**Rattus norvegicus Ubinuclein-2 (Ubn2)**

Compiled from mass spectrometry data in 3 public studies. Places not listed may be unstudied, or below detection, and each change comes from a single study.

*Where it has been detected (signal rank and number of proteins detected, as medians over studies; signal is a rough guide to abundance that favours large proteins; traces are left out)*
* INS-1E cells — rank 2700 of 10000 (1 study)
* heart primordium — rank 3000 of 7200 (1 study)
* INS-1 832/13 cells — rank 2000 of 3200 (1 study)
* primitive heart tube — rank 3400 of 7100 (1 study)

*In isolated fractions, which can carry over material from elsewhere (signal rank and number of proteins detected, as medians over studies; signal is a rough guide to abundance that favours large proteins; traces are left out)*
* INS-1E cells, membranes — rank 1500 of 9300 (1 study)
* INS-1E cells, nucleus — rank 1500 of 9300 (1 study)

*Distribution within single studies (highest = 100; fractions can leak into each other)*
* fractions of INS-1E cells: nucleus 100, membranes 85, whole 38, cytoplasm 8

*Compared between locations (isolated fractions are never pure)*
* cytoplasm vs total lysate — Rattus norvegicus INS-1E cells — 7x lower (n=3)
* membrane fraction vs total lysate — Rattus norvegicus INS-1E cells — 1.8x higher (n=3)
* nucleus vs total lysate — Rattus norvegicus INS-1E cells — 2.5x higher (n=3)